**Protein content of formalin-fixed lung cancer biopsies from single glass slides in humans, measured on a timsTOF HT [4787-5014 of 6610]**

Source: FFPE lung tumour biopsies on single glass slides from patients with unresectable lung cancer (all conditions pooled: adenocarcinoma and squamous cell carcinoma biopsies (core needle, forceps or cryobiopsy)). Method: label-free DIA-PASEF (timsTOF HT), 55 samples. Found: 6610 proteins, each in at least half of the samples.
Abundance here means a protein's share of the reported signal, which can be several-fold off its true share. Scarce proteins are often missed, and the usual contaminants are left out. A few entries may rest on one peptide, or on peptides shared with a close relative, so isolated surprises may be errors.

rank,gene,accession,name,share (ppm)
4787,UPF3B,Q9BZI7,Regulator of nonsense transcripts 3B,24
4788,CEP78,Q5JTW2,Centrosomal protein of 78 kDa,24
4789,RAPH1,Q70E73,Ras-associated and pleckstrin homology domains-containing protein 1,24
4790,UBR3,Q6ZT12,E3 ubiquitin-protein ligase UBR3,24
4791,GTPBP3,Q969Y2,"5-taurinomethyluridine-[tRNA] synthase subunit GTPB3, mitochondrial",24
4792,TANK,Q92844,TRAF family member-associated NF-kappa-B activator,24
4793,PPP1R10,Q96QC0,Serine/threonine-protein phosphatase 1 regulatory subunit 10,24
4794,RMC1,Q96DM3,Regulator of MON1-CCZ1 complex,24
4795,NFYA,P23511,Nuclear transcription factor Y subunit alpha,24
4796,OSBPL2,Q9H1P3,Oxysterol-binding protein-related protein 2,24
4797,ZDHHC13,Q8IUH4,Palmitoyltransferase ZDHHC13,24
4798,KIF11,P52732,Kinesin-like protein KIF11,24
4799,NPW,Q8N729,Neuropeptide W,24
4800,FAH,P16930,Fumarylacetoacetase,24
4801,YTHDC2,Q9H6S0,3'-5' RNA helicase YTHDC2,24
4802,AFG2A,Q8NB90,ATPase family gene 2 protein homolog A,24
4803,ABHD6,Q9BV23,Monoacylglycerol lipase ABHD6,24
4804,EEFSEC,P57772,Selenocysteine-specific elongation factor,24
4805,ACTG2,P63267,"Actin, gamma-enteric smooth muscle",24
4806,UROD,P06132,Uroporphyrinogen decarboxylase,24
4807,RRAGC,Q9HB90,Ras-related GTP-binding protein C,24
4808,WDR91,A4D1P6,WD repeat-containing protein 91,24
4809,RBM4B,Q9BQ04,RNA-binding protein 4B,24
4810,MAD2L1BP,Q15013,MAD2L1-binding protein,24
4811,RPRD2,Q5VT52,Regulation of nuclear pre-mRNA domain-containing protein 2,24
4812,CLCC1,Q96S66,Chloride channel CLIC-like protein 1,24
4813,AMFR,Q9UKV5,E3 ubiquitin-protein ligase AMFR,24
4814,RRP7A,Q9Y3A4,Ribosomal RNA-processing protein 7 homolog A,24
4815,RSF1,Q96T23,Remodeling and spacing factor 1,24
4816,REEP3,Q6NUK4,Receptor expression-enhancing protein 3,24
4817,CMSS1,Q9BQ75,Protein CMSS1,24
4818,SDC2,P34741,Syndecan-2,24
4819,SELENON,Q9NZV5,Selenoprotein N,24
4820,AASDHPPT,Q9NRN7,L-aminoadipate-semialdehyde dehydrogenase-phosphopantetheinyl transferase,24
4821,ARB2A,Q8WUF8,Cotranscriptional regulator ARB2A,24
4822,UXS1,Q8NBZ7,UDP-glucuronic acid decarboxylase 1,24
4823,TPPP,O94811,Tubulin polymerization-promoting protein,24
4824,GPC4,O75487,Glypican-4,24
4825,CKM,P06732,Creatine kinase M-type,24
4826,KDM5C,P41229,Lysine-specific demethylase 5C,24
4827,DNAJA4,Q8WW22,DnaJ homolog subfamily A member 4,24
4828,SEC62,Q99442,Translocation protein SEC62,24
4829,RAB11FIP5,Q9BXF6,Rab11 family-interacting protein 5,24
4830,CLIC3,O95833,Chloride intracellular channel protein 3,24
4831,SCLY,Q96I15,Selenocysteine lyase,24
4832,TMED8,Q6PL24,Protein TMED8,24
4833,SSNA1,O43805,Microtubule nucleation factor SSNA1,24
4834,DTNA,Q9Y4J8,Dystrobrevin alpha,24
4835,UBR2,Q8IWV8,E3 ubiquitin-protein ligase UBR2,24
4836,SNIP1,Q8TAD8,Smad nuclear-interacting protein 1,24
4837,TRAPPC12,Q8WVT3,Trafficking protein particle complex subunit 12,24
4838,RPL36AL,Q969Q0,Ribosomal protein eL42-like,24
4839,WDR4,P57081,tRNA (guanine-N(7)-)-methyltransferase non-catalytic subunit WDR4,24
4840,USP48,Q86UV5,Ubiquitin carboxyl-terminal hydrolase 48,24
4841,CDKN2AIPNL,Q96HQ2,CDKN2AIP N-terminal-like protein,24
4842,CMA1,P23946,Chymase,24
4843,KDM4B,O94953,Lysine-specific demethylase 4B,24
4844,INTS10,Q9NVR2,Integrator complex subunit 10,24
4845,OSBPL3,Q9H4L5,Oxysterol-binding protein-related protein 3,24
4846,SYNE3,Q6ZMZ3,Nesprin-3,24
4847,PTAR1,Q7Z6K3,Protein prenyltransferase alpha subunit repeat-containing protein 1,24
4848,TRAF6,Q9Y4K3,TNF receptor-associated factor 6,24
4849,LIN7B,Q9HAP6,Protein lin-7 homolog B,24
4850,BRAT1,Q6PJG6,Integrator complex assembly factor BRAT1,24
4851,TMA16,Q96EY4,Translation machinery-associated protein 16,24
4852,TPRKB,Q9Y3C4,EKC/KEOPS complex subunit TPRKB,24
4853,ABT1,Q9ULW3,Activator of basal transcription 1,24
4854,ARHGAP27,Q6ZUM4,Rho GTPase-activating protein 27,24
4855,TBC1D24,Q9ULP9,TBC1 domain family member 24,24
4856,RHBDF2,Q6PJF5,Inactive rhomboid protein 2,24
4857,ANGPTL2,Q9UKU9,Angiopoietin-related protein 2,24
4858,NDUFAF6,Q330K2,"NADH dehydrogenase (ubiquinone) complex I, assembly factor 6",24
4859,SLC25A22,Q9H936,Mitochondrial glutamate carrier 1,24
4860,CASKIN2,Q8WXE0,Caskin-2,24
4861,POLD3,Q15054,DNA polymerase delta subunit 3,24
4862,C19orf25,Q9UFG5,UPF0449 protein C19orf25,24
4863,RERE,Q9P2R6,Arginine-glutamic acid dipeptide repeats protein,24
4864,MTURN,Q8N3F0,Maturin,24
4865,MVK,Q03426,Mevalonate kinase,24
4866,MAP2K4,P45985,Dual specificity mitogen-activated protein kinase kinase 4,24
4867,ATP5IF1,Q9UII2,"ATPase inhibitor, mitochondrial",24
4868,ZC3HAV1L,Q96H79,Zinc finger CCCH-type antiviral protein 1-like,24
4869,TERF2IP,Q9NYB0,Telomeric repeat-binding factor 2-interacting protein 1,24
4870,PIK3C3,Q8NEB9,Phosphatidylinositol 3-kinase catalytic subunit type 3,24
4871,MED12,Q93074,Mediator of RNA polymerase II transcription subunit 12,24
4872,DICER1,Q9UPY3,Endoribonuclease Dicer,24
4873,GULP1,Q9UBP9,PTB domain-containing engulfment adapter protein 1,24
4874,FABP4,P15090,"Fatty acid-binding protein, adipocyte",23
4875,DOK1,Q99704,Docking protein 1,23
4876,CXXC1,Q9P0U4,CXXC-type zinc finger protein 1,23
4877,WDR13,Q9H1Z4,WD repeat-containing protein 13,23
4878,UBE2L6,O14933,Ubiquitin/ISG15-conjugating enzyme E2 L6,23
4879,MBD1,Q9UIS9,Methyl-CpG-binding domain protein 1,23
4880,RETSAT,Q6NUM9,"All-trans-retinol 13,14-reductase",23
4881,KLF13,Q9Y2Y9,Krueppel-like factor 13,23
4882,RMDN2,Q96LZ7,Regulator of microtubule dynamics protein 2,23
4883,LRCH3,Q96II8,DISP complex protein LRCH3,23
4884,PNO1,Q9NRX1,RNA-binding protein PNO1,23
4885,ANKRD28,O15084,Serine/threonine-protein phosphatase 6 regulatory ankyrin repeat subunit A,23
4886,TSPAN14,Q8NG11,Tetraspanin-14,23
4887,UQCR10,Q9UDW1,Cytochrome b-c1 complex subunit 9,23
4888,RNGTT,O60942,mRNA-capping enzyme,23
4889,FBXO28,Q9NVF7,F-box only protein 28,23
4890,VPS28,Q9UK41,Vacuolar protein sorting-associated protein 28 homolog,23
4891,NMNAT1,Q9HAN9,Nicotinamide/nicotinic acid mononucleotide adenylyltransferase 1,23
4892,SEC24B,O95487,Protein transport protein Sec24B,23
4893,CHRAC1,Q9NRG0,Chromatin accessibility complex protein 1,23
4894,BUD13,Q9BRD0,BUD13 homolog,23
4895,FGD2,Q7Z6J4,"FYVE, RhoGEF and PH domain-containing protein 2",23
4896,CD53,P19397,Leukocyte surface antigen CD53,23
4897,PHYHD1,Q5SRE7,Phytanoyl-CoA dioxygenase domain-containing protein 1,23
4898,TAOK1,Q7L7X3,Serine/threonine-protein kinase TAO1,23
4899,CEMIP2,Q9UHN6,Cell surface hyaluronidase CEMIP2,23
4900,CDK13,Q14004,Cyclin-dependent kinase 13,23
4901,COL6A6,A6NMZ7,Collagen alpha-6(VI) chain,23
4902,RINT1,Q6NUQ1,RAD50-interacting protein 1,23
4903,MEN1,O00255,Menin,23
4904,IGSF3,O75054,Immunoglobulin superfamily member 3,23
4905,B3GAT3,O94766,Galactosylgalactosylxylosylprotein 3-beta-glucuronosyltransferase 3,23
4906,SUSD2,Q9UGT4,Sushi domain-containing protein 2,23
4907,SLC12A4,Q9UP95,Solute carrier family 12 member 4,23
4908,CDK4,P11802,Cyclin-dependent kinase 4,23
4909,ISCA1,Q9BUE6,"Iron-sulfur cluster assembly 1 homolog, mitochondrial",23
4910,STEAP4,Q687X5,Metalloreductase STEAP4,23
4911,DOCK6,Q96HP0,Dedicator of cytokinesis protein 6,23
4912,SRA1,Q9HD15,Steroid receptor RNA activator 1,23
4913,IGFBP3,P17936,Insulin-like growth factor-binding protein 3,23
4914,THAP11,Q96EK4,THAP domain-containing protein 11,23
4915,EIF4EBP1,Q13541,Eukaryotic translation initiation factor 4E-binding protein 1,23
4916,GGT7,Q9UJ14,Glutathione hydrolase 7,23
4917,UBR1,Q8IWV7,E3 ubiquitin-protein ligase UBR1,23
4918,KCTD18,Q6PI47,BTB/POZ domain-containing protein KCTD18,23
4919,FBXL18,Q96ME1,F-box/LRR-repeat protein 18,23
4920,PBX1,P40424,Pre-B-cell leukemia transcription factor 1,23
4921,NFXL1,Q6ZNB6,NF-X1-type zinc finger protein NFXL1,23
4922,RBM26,Q5T8P6,RNA-binding protein 26,23
4923,NSMCE4A,Q9NXX6,Non-structural maintenance of chromosomes element 4 homolog A,23
4924,MMP23B,O75900,Matrix metalloproteinase-23,23
4925,NLRX1,Q86UT6,NLR family member X1,23
4926,DPCD,Q9BVM2,Protein DPCD,23
4927,ACSS3,Q9H6R3,"Acyl-CoA synthetase short-chain family member 3, mitochondrial",23
4928,MCL1,Q07820,Induced myeloid leukemia cell differentiation protein Mcl-1,23
4929,EIF1AD,Q8N9N8,Probable RNA-binding protein EIF1AD,23
4930,DNAJC21,Q5F1R6,DnaJ homolog subfamily C member 21,23
4931,COA7,Q96BR5,Cytochrome c oxidase assembly factor 7,23
4932,PEX5,P50542,Peroxisomal targeting signal 1 receptor,23
4933,AUH,Q13825,"Methylglutaconyl-CoA hydratase, mitochondrial",23
4934,RASA3,Q14644,Ras GTPase-activating protein 3,23
4935,MRPL35,Q9NZE8,Large ribosomal subunit protein bL35m,23
4936,BCL9L,Q86UU0,B-cell CLL/lymphoma 9-like protein,23
4937,ENGASE,Q8NFI3,Cytosolic endo-beta-N-acetylglucosaminidase,23
4938,DNAJC2,Q99543,DnaJ homolog subfamily C member 2,23
4939,TMEM245,Q9H330,Transmembrane protein 245,23
4940,CXorf38,Q8TB03,Uncharacterized protein CXorf38,23
4941,GOLGA1,Q92805,Golgin subfamily A member 1,23
4942,RCOR3,Q9P2K3,REST corepressor 3,23
4943,MAPRE3,Q9UPY8,Microtubule-associated protein RP/EB family member 3,23
4944,YIF1B,Q5BJH7,Protein YIF1B,23
4945,DENND2B,P78524,DENN domain-containing protein 2B,23
4946,C6orf132,Q5T0Z8,Uncharacterized protein C6orf132,23
4947,ACSF2,Q96CM8,"Medium-chain acyl-CoA ligase ACSF2, mitochondrial",23
4948,YEATS4,O95619,YEATS domain-containing protein 4,23
4949,GALT,P07902,Galactose-1-phosphate uridylyltransferase,23
4950,MEST,Q5EB52,Mesoderm-specific transcript homolog protein,23
4951,HID1,Q8IV36,Protein HID1,23
4952,GNPAT,O15228,Dihydroxyacetone phosphate acyltransferase,23
4953,NR3C1,P04150,Glucocorticoid receptor,23
4954,GCFC2,P16383,Intron Large complex component GCFC2,23
4955,GDF10,P55107,Growth/differentiation factor 10,23
4956,TBC1D31,Q96DN5,TBC1 domain family member 31,23
4957,GRAP2,O75791,GRB2-related adapter protein 2,23
4958,CPZ,Q66K79,Carboxypeptidase Z,23
4959,TASOR2,Q5VWN6,Protein TASOR 2,23
4960,NDC1,Q9BTX1,Nucleoporin NDC1,23
4961,ST14,Q9Y5Y6,Suppressor of tumorigenicity 14 protein,23
4962,TBCEL,Q5QJ74,Tubulin-specific chaperone cofactor E-like protein,23
4963,STIM2,Q9P246,Stromal interaction molecule 2,23
4964,RPF1,Q9H9Y2,Ribosome production factor 1,23
4965,TAF2,Q6P1X5,Transcription initiation factor TFIID subunit 2,23
4966,PLA2G4A,P47712,Cytosolic phospholipase A2,23
4967,MBNL2,Q5VZF2,Muscleblind-like protein 2,23
4968,HCCS,P53701,Holocytochrome c-type synthase,23
4969,ELP5,Q8TE02,Elongator complex protein 5,23
4970,ALG3,Q92685,"Dol-P-Man:Man(5)GlcNAc(2)-PP-Dol alpha-1,3-mannosyltransferase",23
4971,PDE3A,Q14432,"cGMP-inhibited 3',5'-cyclic phosphodiesterase 3A",23
4972,WNT7B,P56706,Protein Wnt-7b,23
4973,WDR7,Q9Y4E6,WD repeat-containing protein 7,23
4974,HIKESHI,Q53FT3,Protein Hikeshi,23
4975,TBC1D13,Q9NVG8,TBC1 domain family member 13,23
4976,MRPL23,Q16540,Large ribosomal subunit protein uL23m,23
4977,YIPF5,Q969M3,Protein YIPF5,23
4978,SRPK1,Q96SB4,SRSF protein kinase 1,23
4979,CCDC51,Q96ER9,Mitochondrial potassium channel,22
4980,NCAPG,Q9BPX3,Condensin complex subunit 3,22
4981,COQ9,O75208,"Ubiquinone biosynthesis protein COQ9, mitochondrial",22
4982,TRAPPC1,Q9Y5R8,Trafficking protein particle complex subunit 1,22
4983,HLA-DPA1,P20036,"HLA class II histocompatibility antigen, DP alpha 1 chain",22
4984,HACL1,Q9UJ83,2-hydroxyacyl-CoA lyase 1,22
4985,OGFOD1,Q8N543,Prolyl 3-hydroxylase OGFOD1,22
4986,ADCK1,Q86TW2,AarF domain-containing protein kinase 1,22
4987,RECQL5,O94762,ATP-dependent DNA helicase Q5,22
4988,PTPRZ1,P23471,Receptor-type tyrosine-protein phosphatase zeta,22
4989,ARHGEF16,Q5VV41,Rho guanine nucleotide exchange factor 16,22
4990,INTS3,Q68E01,Integrator complex subunit 3,22
4991,PITPNM1,O00562,Membrane-associated phosphatidylinositol transfer protein 1,22
4992,CASP10,Q92851,Caspase-10,22
4993,SPATA20,Q8TB22,Spermatogenesis-associated protein 20,22
4994,DTNBP1,Q96EV8,Dysbindin,22
4995,PPP4R1,Q8TF05,Serine/threonine-protein phosphatase 4 regulatory subunit 1,22
4996,CHD1L,Q86WJ1,Chromodomain-helicase-DNA-binding protein 1-like,22
4997,PON3,Q15166,Serum paraoxonase/lactonase 3,22
4998,PEX14,O75381,Peroxisomal membrane protein PEX14,22
4999,KIAA0319L,Q8IZA0,Dyslexia-associated protein KIAA0319-like protein,22
5000,FABP3,P05413,"Fatty acid-binding protein, heart",22
5001,SCD,O00767,Stearoyl-CoA desaturase,22
5002,SLC22A18,SLC22A18,solute carrier family 22 member 18,22
5003,BAD,Q92934,Bcl2-associated agonist of cell death,22
5004,TOM1L1,O75674,TOM1-like protein 1,22
5005,KAT7,O95251,Histone acetyltransferase KAT7,22
5006,SCAF8,Q9UPN6,SR-related and CTD-associated factor 8,22
5007,TRIM32,Q13049,E3 ubiquitin-protein ligase TRIM32,22
5008,C2orf69,Q8N8R5,Mitochondrial protein C2orf69,22
5009,EPHA2,P29317,Ephrin type-A receptor 2,22
5010,PTPRM,P28827,Receptor-type tyrosine-protein phosphatase mu,22
5011,GDA,Q9Y2T3,Guanine deaminase,22
5012,CNOT11,Q9UKZ1,CCR4-NOT transcription complex subunit 11,22
5013,SIL1,Q9H173,Nucleotide exchange factor SIL1,22
5014,RXRA,P19793,Retinoic acid receptor RXR-alpha,22